Title: Drosophila melanogaster embryo nuclear matrix prepared with versus without RNase A digestion

Nuclear matrix was isolated from heat-stabilized nuclei of fruit fly embryos, either with or without RNase A added during the DNase I digestion step. RNase A degrades RNA, which is thought to help hold the internal filament network of the matrix together, so the comparison asks which proteins depend on RNA to stay attached.

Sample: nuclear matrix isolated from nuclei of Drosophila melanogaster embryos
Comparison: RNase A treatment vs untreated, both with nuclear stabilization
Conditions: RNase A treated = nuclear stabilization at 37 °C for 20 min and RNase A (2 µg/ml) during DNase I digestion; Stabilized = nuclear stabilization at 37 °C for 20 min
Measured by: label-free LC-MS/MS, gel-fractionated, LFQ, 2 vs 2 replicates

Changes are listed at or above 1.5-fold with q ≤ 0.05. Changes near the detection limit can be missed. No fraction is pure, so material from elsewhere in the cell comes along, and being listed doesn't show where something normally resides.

Of 747 proteins tested, 1 was higher and 6 lower in “RNase A treated” than in “Stabilized”.

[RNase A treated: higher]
Symbol,Accession,Protein,Factor,Same direction in
His1,P02255,Histone H1,3.2-fold,2/2

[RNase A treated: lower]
Symbol,Accession,Name,Factor,Same direction in
msps,Q9VEZ3,Protein mini spindles,4-fold,2/2
SERCA,P22700,Calcium-transporting ATPase sarcoplasmic/endoplasmic reticulum type,3.9-fold,2/2
Sec13,Q9V3J4,Protein SEC13 homolog,3.6-fold,2/2
RpL36,P49630,Large ribosomal subunit protein eL36,3.5-fold,2/2
RpL7A,P46223,Large ribosomal subunit protein eL8,2.7-fold,2/2
His4,P84040,Histone H4,2-fold,2/2

A handful of proteins pass the test, and most of these are lower after RNase A, including the microtubule regulator mini spindles, Sec13, the ER calcium pump SERCA and two ribosomal proteins. The histones move in opposite directions, with linker histone H1 higher and core histone H4 lower, so the effect on chromatin retention is not uniform.